**Schizosaccharomyces pombe rga3 (Probable Rho-type GTPase-activating protein 3)**

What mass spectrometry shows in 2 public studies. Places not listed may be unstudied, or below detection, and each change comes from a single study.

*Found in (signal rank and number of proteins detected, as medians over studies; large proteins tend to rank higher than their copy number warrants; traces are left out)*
  cultured cells; no. 950 of 3600 (1 study)

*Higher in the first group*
  phosphate-free medium for 8 h vs before starvation — Schizosaccharomyces pombe whole-cell lysates — 1.3-fold
  phosphate-free medium for 12 h vs before starvation — Schizosaccharomyces pombe whole-cell lysates — 1.4-fold